## rps2 (Small ribosomal subunit protein uS5) in Oreochromis niloticus

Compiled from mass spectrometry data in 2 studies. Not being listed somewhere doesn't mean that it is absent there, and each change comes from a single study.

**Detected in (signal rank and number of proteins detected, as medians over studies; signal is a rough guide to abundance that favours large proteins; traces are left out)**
• kidney  #350 of 1100 (1 study)
• sperm  #800 of 2700 (1 study)

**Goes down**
• sperm of adult male Nile tilapia | 32 °C vs 28 °C for 120 days | 2.3-fold (n=6)